== Bacteroides thetaiotaomicron SusD homolog (BT_1043) ==

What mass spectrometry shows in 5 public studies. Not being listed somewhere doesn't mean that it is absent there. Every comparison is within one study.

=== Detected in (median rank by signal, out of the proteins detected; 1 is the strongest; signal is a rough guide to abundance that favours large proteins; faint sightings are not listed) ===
- cultured cells (Bacteroides thetaiotaomicron with Agathobacter rectalis) — #860 of 2000 (1 study)
- cultured cells — #980 of 2000 (1 study)

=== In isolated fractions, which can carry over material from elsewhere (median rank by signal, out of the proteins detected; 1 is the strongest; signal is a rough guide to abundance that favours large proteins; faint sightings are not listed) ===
- cultured cells, outer membrane vesicles — #160 of 760 (1 study)
- cultured cells, membranes — #750 of 3200 (1 study)

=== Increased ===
- Bacteroides thetaiotaomicron VPI-5482 cultures in minimal medium | egg-white protein vs glucose as sole carbon source | quantified only in Egg white (n=3)
- Bacteroides thetaiotaomicron VPI-5482 cultures in minimal medium | mucin vs glucose as sole carbon source | quantified only in Mucin (n=3)
- Bacteroides thetaiotaomicron VPI-5482 cultures in minimal medium | egg-white protein vs yeast protein as sole carbon source | quantified only in Egg white (n=4)
- whole cells of Bacteroides thetaiotaomicron VPI-5482 | ppGpp0 in rokA deletion vs rokA deletion alone | 1.6x (n=5)

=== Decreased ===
- whole cells of Bacteroides thetaiotaomicron VPI-5482 | BT1221 (G6PDH) deletion vs wild type | 6x (n=6)